**LPE 22:1**

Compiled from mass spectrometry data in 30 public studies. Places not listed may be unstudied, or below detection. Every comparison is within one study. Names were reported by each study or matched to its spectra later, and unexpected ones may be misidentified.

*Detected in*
sciatic nerve (Mus musculus)	3 studies
blood plasma (Mus musculus)	2 studies
kidney (Mus musculus)	2 studies
cerebral cortex (Mus musculus)	2 studies
basal ganglia (Mus musculus)	2 studies
cerebellum (Mus musculus)	2 studies
hippocampus (Mus musculus)	2 studies
medulla (Mus musculus)	2 studies
midbrain (Mus musculus)	2 studies
pons (Mus musculus)	2 studies
thalamus (Mus musculus)	2 studies
blood serum (Mus musculus)	2 studies
feces (Mus musculus)	2 studies
head (Drosophila melanogaster)	1 study
blood plasma (Homo sapiens)	1 study
blood serum (Homo sapiens)	1 study
esophagus (Homo sapiens)	1 study
prostate (Homo sapiens)	1 study
HEK293T cells (Homo sapiens)	1 study
A549 cells (Homo sapiens)	1 study
A549 cells (Homo sapiens with Rickettsia parkeri)	1 study
MCF-7 cells (Homo sapiens)	1 study
MIA PaCa-2 cells (Homo sapiens)	1 study
frontal cortex (Homo sapiens)	1 study
brain (Mesocricetus auratus)	1 study
small intestine (Mus musculus)	1 study
retina (Mus musculus)	1 study
dorsal root ganglion (Mus musculus)	1 study
liver (Mus musculus)	1 study
skeletal muscle (Mus musculus)	1 study
intestinal organoids (Mus musculus)	1 study
hypothalamus (Mus musculus)	1 study
olfactory bulb (Mus musculus)	1 study
bone marrow-derived macrophages (Mus musculus)	1 study
brain (Mus musculus)	1 study
spleen (Myotis lucifugus)	1 study
spleen (Myotis lucifugus with Pseudogymnoascus destructans)	1 study
white adipose tissue (Myotis lucifugus)	1 study
distal colon (Rattus norvegicus)	1 study
intestinal neoplasm (Rattus norvegicus)	1 study
cultured cells (Trypanosoma brucei brucei)	1 study

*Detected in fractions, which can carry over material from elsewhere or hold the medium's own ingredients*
frontal cortex, extracellular vesicles (Homo sapiens)	1 study

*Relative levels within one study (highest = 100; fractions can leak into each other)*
Mus musculus: medulla 100, pons 73, cerebellum 28, thalamus 27, down to olfactory bulb 4

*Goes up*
MMV688279 (0.5 µM, 5 h) vs DMSO, in cultured bloodstream-form Trypanosoma brucei brucei strain 427 cells: 1.8x (n=4)
MMV688776 (0.5 µM, 5 h) vs DMSO, in cultured bloodstream-form Trypanosoma brucei brucei strain 427 cells: 4.2x (n=3)
MMV688796 (0.5 µM, 5 h) vs DMSO, in cultured bloodstream-form Trypanosoma brucei brucei strain 427 cells: 6.9x (n=3)
MMV688797 (0.5 µM, 5 h) vs DMSO, in cultured bloodstream-form Trypanosoma brucei brucei strain 427 cells: 3.2x (n=4); this study has 3 more such comparisons
tumor vs no tumor, without fish oil, in distal colon of rats: 13x (n=3)
high-cellulose purified diet vs low-fiber purified diet, both with anti-PD-1, in feces of female C57BL/6J mice bearing subcutaneous tumors: 2.9x (n=6)
aged (112 weeks) vs young (8 weeks), in liver of male C57BL/6J mice: 1.6x (n=5)

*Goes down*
high-fat diet vs control diet, at 16 weeks, in blood plasma of male C57BL/6 mice: 1.5x (n=10)
db/db diabetic vs db/m control, in sciatic nerve of mice: 1.9x (n=10)